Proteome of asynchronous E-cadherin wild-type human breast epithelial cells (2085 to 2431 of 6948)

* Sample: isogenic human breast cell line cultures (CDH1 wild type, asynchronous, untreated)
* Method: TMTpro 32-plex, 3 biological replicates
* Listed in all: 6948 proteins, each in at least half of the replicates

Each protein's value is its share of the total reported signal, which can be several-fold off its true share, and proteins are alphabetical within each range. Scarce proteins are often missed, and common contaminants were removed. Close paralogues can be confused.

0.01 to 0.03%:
ABLIM1; ACOT2; ACSS2; ADAM9; ADD1; AFAP1; AGK; AK1; AKR1B1; ANKLE2; ANP32B; ARFIP1; ARHGAP5; ARHGDIB; ARID2; ARMC10; ARPC5L; ASL; ATG3; ATM; AUP1; BAG2; BAG6.
BCAP31; BID; BIN1; BRD2; BRD8; BUB3; CAB39; CAPNS1; CARS2; CC2D1B; CCNB1; CDKAL1; CEP43; CERT1; CHP1; CIP2A; CLINT1; CLPP; CNOT10; COBL; COPS5; CORO1B; COX5A.
CPNE1; CPOX; CPSF1; CPSF4; CREBBP; CRNKL1; CSTB; CTNNBL1; CTSC; CUL5; CUX1; CWC22; DAG1; DCTN4; DDAH1; DDX19A; DDX28; DDX54; DHODH; DHX37; DIP2A; DLGAP4; DNAJB11.
DNAJB12; DNAJC10; DNAJC11; DNAJC7; DNMBP; DPF2; DPP9; DTWD2; ELMO2; EML2; EPB41; EPHX1; EPHX2; EPN1; ERAL1; ERCC2; ERCC5; ERCC6L; ESPL1; EXOC3; EXOSC3; EXOSC9; FAF2.
FAH; FAM114A2; FAM169A; FARS2; FHIP2A; FNBP4; FPGS; G3BP2; GALE; GFM2; GGCT; GMEB1; GOLM1; GORASP2; GRK2; GTF2F1; GUF1; HARS2; HAUS3; HBS1L; HDAC1; HEATR5A; HGS.
HMGN2; HNRNPA0; HNRNPAB; HP1BP3; HPCAL1; HSPBP1; IBA57; IDH3A; IKBKG; IMPA1; INTS11; IPO4; ITGA5; ITPK1; ITPR2; ITSN1; ITSN2; IWS1; JMJD6; KCTD3; KDM5C; KIF13B; KIF2C.
KIF4A; KIN; KPNA1; KRI1; LANCL2; LAS1L; LDLR; LRCH3; LSM2; MACO1; MAP1S; MAPK14; MAPKAPK2; MCCC1; ME2; MED23; MEPCE; METAP1; MGA; MGST1; MIA2; MICAL3; MID1IP1.
MIER1; MRPL11; MRPL13; MRPL39; MRPS22; MRPS7; MTCL2; MTHFD2; MTMR6; MTPN; MTX1; NAP1L4; NAV2; NCAPD3; NCAPH2; NCLN; NCOR1; NDC80; NDUFAF7; NDUFB10; NECAP2; NEK9; NELFE.
NFS1; NFXL1; NHSL3; NIPSNAP3A; NOC4L; NOL10; NOL6; NOL8; NOP16; NQO1; NSUN5; NT5E; NUF2; OSBPL2; PABPN1; PAK1IP1; PARN; PCLAF; PCYT1A; PDE12; PDLIM4; PEX1; PEX14.
PFKL; PGAM5; PGD; PGLS; PHF14; PITPNA; PLA2G4A; PLCG1; PLXNA2; PLXNB2; PML; PNPLA6; POFUT1; POLR1B; POLR3B; POM121; PPP1R10; PRKAA1; PRKAR2A; PRKCD; PRKCI; PRKD2; PRPSAP1.
PRPSAP2; PSMB6; PSMC6; PSMD10; PSMD14; PSPC1; PTGES2; PTPN12; PTPRE; PURA; PURB; PUS1; PWP2; QSER1; RAB5IF; RAB6A; RAD23B; RAI1; RALA; RAPH1; RBBP4; RBM8A; RCOR3.
REPS1; RFC2; RFC5; RFX1; RHOT2; RIGI; RMND1; RNPS1; RPL27A; RPL35; RPS27A; RUFY1; SAFB; SAMD4B; SAMHD1; SCARB2; SCRN3; SCYL2; SDHB; SEL1L; SETDB1; SGTA; SLC4A2.
SLC6A15; SMARCB1; SMPD4; SNRNP40; SOAT1; SPATS2; SPATS2L; SRA1; SRP9; SRRM1; SRSF11; SSH3; STARD13; STK39; STRN4; STUB1; SUN2; SURF6; TACO1; TAOK3; TAP1; TARBP1; TECR.
TERF2; TERF2IP; THUMPD1; TIMELESS; TMX2; TNPO2; TNPO3; TNRC6B; TOMM22; TOX4; TPM2; TRIM32; TRIM47; TSR3; TTC13; TTI1; TUBB2A; TWF2; TXN2; TXNDC12; TXNDC17; UBE2K; UBE2L3.
UBE2Q1; UBLCP1; UBQLN4; UPF2; UPP1; USP8; UTP15; UTP25; VPS29; VPS33A; VPS36; WASHC2A; WASHC5; WDR33; WDR41; WDR5; WDR74; WDR81; WRAP53; WTAP; XPC; XPO4; YARS2.
ZC3H4; ZSWIM8.